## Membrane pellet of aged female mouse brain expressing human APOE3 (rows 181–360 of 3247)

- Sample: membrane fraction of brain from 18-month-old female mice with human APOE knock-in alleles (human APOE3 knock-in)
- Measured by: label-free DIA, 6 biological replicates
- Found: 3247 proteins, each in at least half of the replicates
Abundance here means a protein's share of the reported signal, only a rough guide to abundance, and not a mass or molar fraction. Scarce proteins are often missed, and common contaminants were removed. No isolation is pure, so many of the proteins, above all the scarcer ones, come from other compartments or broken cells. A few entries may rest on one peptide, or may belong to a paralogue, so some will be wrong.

181. Ywhag — 950 ppm, usual location: cytoplasm and cytosol
182. Uqcrb — 950 ppm, usual location: mitochondrion
183. Ndufs4 — 950 ppm, usual location: mitochondrion
184. Ppp3ca — 930 ppm, usual location: cytoplasm and cell membrane
185. Gpd2 — 910 ppm, usual location: mitochondrion
186. Atp6v1h — 910 ppm, usual location: cytoplasmic vesicle and clathrin-coated vesicle membrane
187. Ndufb5 — 910 ppm, usual location: mitochondrion
188. H3-5 — 900 ppm, usual location: nucleus and chromosome
189. Slc6a11 — 900 ppm, usual location: cell membrane
190. Epb41l3 — 880 ppm, usual location: cytoplasm and cytoskeleton
191. Eno2 — 880 ppm, usual location: cytoplasm and cell membrane
192. Ap2b1 — 880 ppm, usual location: cell membrane and membrane
193. Atp4a — 860 ppm, usual location: apical cell membrane
194. Ldhb — 850 ppm, usual location: cytoplasm and mitochondrion
195. Map1a — 850 ppm, usual location: cytoplasm and cytoskeleton
196. Hspa9 — 840 ppm, usual location: mitochondrion and nucleus
197. Bdh1 — 840 ppm, usual location: mitochondrion
198. Gnaz — 840 ppm, usual location: membrane
199. H1-3 — 840 ppm, found in 3 of 6, usual location: nucleus and chromosome
200. Ntm — 840 ppm, usual location: cell membrane
201. Tnr — 840 ppm, usual location: secreted and extracellular space
202. Pllp — 830 ppm, usual location: membrane and cell membrane
203. Trio — 820 ppm, usual location: cytoplasm and cell projection
204. Acat1 — 820 ppm, usual location: mitochondrion
205. Omg — 810 ppm, usual location: cell membrane
206. Hnrnpa3 — 810 ppm, usual location: nucleus
207. H1-2 — 800 ppm, found in 3 of 6, usual location: nucleus and chromosome
208. Mapt — 800 ppm, usual location: cytoplasm and cytosol
209. Ank2 — 800 ppm, usual location: cytoplasm and cytoskeleton
210. Pgk1 — 800 ppm, usual location: cytoplasm and cytosol
211. Slc3a2 — 790 ppm, usual location: apical cell membrane and cell membrane
212. Ppp2r1a — 790 ppm, usual location: cytoplasm and nucleus
213. Suclg1 — 780 ppm, usual location: mitochondrion
214. Anxa6 — 770 ppm, usual location: cytoplasm and melanosome
215. Dpysl4 — 770 ppm, usual location: cytoplasm
216. Snap91 — 750 ppm, usual location: cell membrane and membrane
217. Ttyh1 — 750 ppm, usual location: cell membrane
218. Acot7 — 740 ppm, usual location: cytoplasm and cytosol
219. Anxa5 — 740 ppm
220. Opa1 — 730 ppm, usual location: mitochondrion
221. Tpm3 — 730 ppm, usual location: cytoplasm and cytoskeleton
222. Matr3 — 730 ppm, usual location: nucleus
223. Ak1 — 730 ppm, usual location: cytoplasm
224. Atp6v1c1 — 720 ppm, usual location: cytoplasmic vesicle and secretory vesicle
225. Apmap — 720 ppm, usual location: membrane
226. Sdhb — 720 ppm, usual location: mitochondrion
227. Gstm1 — 720 ppm, usual location: cytoplasm
228. H1-0 — 720 ppm, usual location: nucleus and chromosome
229. Dlg4 — 710 ppm, usual location: cell membrane and postsynaptic density
230. Mtnd5 — 710 ppm, usual location: mitochondrion
231. Ndufs7 — 710 ppm, usual location: mitochondrion
232. Glul — 700 ppm, usual location: cytoplasm and cytosol
233. Ap2a1 — 700 ppm, usual location: cell membrane and membrane
234. Tmem65 — 700 ppm, usual location: cell membrane and mitochondrion
235. Eef1a1 — 700 ppm, usual location: cytoplasm and nucleus
236. Dync1h1 — 700 ppm, usual location: cytoplasm and cytoskeleton
237. Ndufc2 — 700 ppm, usual location: mitochondrion
238. Dnm3 — 700 ppm, usual location: cytoplasm and cytoskeleton
239. Cyb5b — 700 ppm, usual location: mitochondrion
240. Septin3 — 700 ppm, usual location: cytoplasm and cytoskeleton
241. Nfasc — 690 ppm, usual location: cell membrane
242. Cyfip2 — 680 ppm, usual location: cytoplasm and nucleus
243. Syngap1 — 680 ppm, usual location: membrane and synapse
244. Mtch2 — 670 ppm, usual location: mitochondrion
245. Negr1 — 670 ppm, usual location: cell membrane
246. Septin5 — 670 ppm, usual location: cytoplasm and cytoskeleton
247. Rtn1 — 670 ppm, usual location: endoplasmic reticulum and Golgi
248. Slc4a4 — 660 ppm, usual location: basolateral cell membrane and cell membrane
249. Hspg2 — 660 ppm, usual location: secreted and extracellular space
250. Uqcrfs1 — 660 ppm, usual location: mitochondrion
251. Cisd1 — 660 ppm, usual location: mitochondrion
252. Hnrnpa1 — 660 ppm, usual location: nucleus and cytoplasm
253. Prdx3 — 660 ppm, usual location: mitochondrion and cytoplasm
254. Gnai2 — 650 ppm, usual location: cytoplasm and cytoskeleton
255. Tufm — 650 ppm, usual location: mitochondrion
256. Cycs — 650 ppm, usual location: mitochondrion
257. Letm1 — 640 ppm, usual location: mitochondrion
258. Rap2b — 630 ppm, usual location: recycling endosome membrane
259. Vcp — 630 ppm, usual location: cytoplasm and cytosol
260. Prdx2 — 630 ppm, usual location: cytoplasm
261. Ca2 — 620 ppm, usual location: cytoplasm and cell membrane
262. Myh10 — 620 ppm, usual location: cell projection and lamellipodium
263. Arpc4 — 620 ppm, usual location: cytoplasm and cytoskeleton
264. Gja1 — 620 ppm, usual location: cell membrane and cell junction
265. Arpc5l — 620 ppm, usual location: cytoplasm and cytoskeleton
266. Pebp1 — 610 ppm, usual location: cytoplasm
267. Tppp — 610 ppm, usual location: Golgi and cytoplasm
268. Slc2a1 — 610 ppm, usual location: cell membrane and photoreceptor inner segment
269. Syt5 — 600 ppm, usual location: cytoplasmic vesicle and secretory vesicle
270. Atp12a — 600 ppm, usual location: apical cell membrane
271. Etfa — 600 ppm, usual location: mitochondrion
272. Hadha — 600 ppm, usual location: mitochondrion
273. Rab7a — 600 ppm, usual location: cytoplasmic vesicle and phagosome membrane
274. Map6 — 590 ppm, usual location: cytoplasm and cytoskeleton
275. Hnrnpk — 590 ppm, usual location: cytoplasm and nucleus
276. Septin4 — 590 ppm, usual location: cytoplasm and cell projection
277. Arf3 — 580 ppm, usual location: Golgi and cytoplasm
278. Atp6v0c — 580 ppm, usual location: cytoplasmic vesicle and clathrin-coated vesicle membrane
279. Rtn4 — 580 ppm, usual location: endoplasmic reticulum and cell membrane
280. Pgam1 — 570 ppm
281. Myo5a — 570 ppm
282. Rab37 — 570 ppm, usual location: cytoplasmic vesicle and cell projection
283. Lsamp — 570 ppm, usual location: cell membrane
284. Mast3 — 560 ppm, found in 3 of 6, usual location: cytoplasm
285. Baiap2 — 560 ppm, usual location: cytoplasm and membrane
286. Hnrnpu — 560 ppm, usual location: nucleus and chromosome
287. Plpp3 — 560 ppm, usual location: cell membrane and basolateral cell membrane
288. Ndufb8 — 550 ppm, usual location: mitochondrion
289. Rab2a — 550 ppm, usual location: endoplasmic reticulum and melanosome
290. Pc — 550 ppm, usual location: mitochondrion
291. Add1 — 550 ppm, usual location: cytoplasm and cytoskeleton
292. Atp2a2 — 540 ppm, usual location: endoplasmic reticulum and sarcoplasmic reticulum membrane
293. Ctnnd2 — 540 ppm, usual location: nucleus and cell junction
294. Pdia3 — 540 ppm, usual location: endoplasmic reticulum and melanosome
295. Ndrg2 — 530 ppm, usual location: cytoplasm and perinuclear region
296. Ndufa12 — 530 ppm, usual location: mitochondrion
297. Rab27b — 530 ppm, usual location: membrane and late endosome
298. Gnaq — 530 ppm, usual location: cell membrane and Golgi
299. Plec — 530 ppm, usual location: cytoplasm and cytoskeleton
300. Tpi1 — 520 ppm, usual location: cytoplasm
301. Lgi1 — 520 ppm, usual location: secreted and synapse
302. Sfxn1 — 520 ppm, usual location: mitochondrion
303. Eif4a2 — 510 ppm
304. Necap1 — 510 ppm, usual location: cytoplasmic vesicle and clathrin-coated vesicle membrane
305. Hkdc1 — 510 ppm, usual location: cytoplasm and mitochondrion
306. Atp2b4 — 510 ppm, usual location: membrane and cell projection
307. Rps7 — 500 ppm, usual location: cytoplasm and cytoskeleton
308. Pvalb — 500 ppm
309. Kcnab2 — 500 ppm, usual location: cytoplasm and membrane
310. Adam22 — 500 ppm, usual location: cell membrane and cell projection
311. Hpcal1 — 500 ppm, usual location: membrane
312. Sirpa — 490 ppm, usual location: membrane
313. Bin1 — 490 ppm, usual location: nucleus and cytoplasm
314. C1qbp — 490 ppm, usual location: mitochondrion and nucleus
315. Hba — 490 ppm
316. Igsf8 — 490 ppm, usual location: cell membrane
317. Slc6a1 — 490 ppm, usual location: cell membrane and presynapse
318. Hp1bp3 — 490 ppm, usual location: nucleus and chromosome
319. Map2 — 490 ppm, usual location: cytoplasm and cytoskeleton
320. Nipsnap1 — 490 ppm, usual location: mitochondrion
321. Hnrnpa0 — 490 ppm, usual location: nucleus
322. Gls — 490 ppm, usual location: mitochondrion and cytoplasm
323. Fus — 480 ppm, usual location: nucleus
324. Hnrnpc — 480 ppm, usual location: nucleus
325. Nme1 — 480 ppm, usual location: cytoplasm and nucleus
326. Ndufb11 — 480 ppm, usual location: mitochondrion
327. Ndufs8 — 480 ppm, usual location: mitochondrion
328. Atp5me — 480 ppm, usual location: mitochondrion
329. Hspa5 — 480 ppm, usual location: endoplasmic reticulum and melanosome
330. Hpcal4 — 480 ppm
331. Prkcg — 480 ppm, usual location: cytoplasm and perinuclear region
332. Pgrmc1 — 480 ppm, usual location: microsome membrane and endoplasmic reticulum
333. Sv2a — 480 ppm, usual location: presynapse and cytoplasmic vesicle
334. Srsf3 — 480 ppm, usual location: nucleus and cytoplasm
335. Cand1 — 480 ppm, usual location: cytoplasm and nucleus
336. Ndufb4 — 480 ppm, usual location: mitochondrion
337. Ehd1 — 470 ppm, usual location: recycling endosome membrane and early endosome membrane
338. Gdap1 — 460 ppm, usual location: mitochondrion and cytoplasm
339. Apoo — 460 ppm, usual location: mitochondrion and endoplasmic reticulum
340. Dpp6 — 460 ppm, usual location: cell membrane
341. Aldh5a1 — 460 ppm, usual location: mitochondrion
342. Rala — 460 ppm, usual location: cell membrane and cleavage furrow
343. Auh — 460 ppm, usual location: mitochondrion
344. Kcna1 — 460 ppm, usual location: cell membrane and cell projection
345. Ckap5 — 460 ppm, usual location: cytoplasm and cytoskeleton
346. Ap1b1 — 460 ppm, usual location: cytoplasmic vesicle and clathrin-coated vesicle membrane
347. Septin11 — 460 ppm, usual location: cytoplasm and cytoskeleton
348. Ndufs2 — 460 ppm, usual location: mitochondrion
349. Idh3g — 450 ppm, usual location: mitochondrion
350. Mgst3 — 450 ppm, usual location: mitochondrion
351. Vapa — 450 ppm, usual location: endoplasmic reticulum and cell membrane
352. Atp5f1d — 450 ppm, usual location: mitochondrion
353. Sucla2 — 450 ppm, usual location: mitochondrion
354. Gdi1 — 450 ppm, usual location: cytoplasm and Golgi
355. Uqcrq — 450 ppm, usual location: mitochondrion
356. Dpp10 — 450 ppm, usual location: cell membrane
357. Cnrip1 — 450 ppm
358. Ndufb6 — 440 ppm, usual location: mitochondrion
359. Slc2a3 — 440 ppm, usual location: cell membrane and perikaryon
360. Ppp1ca — 440 ppm, usual location: cytoplasm and nucleus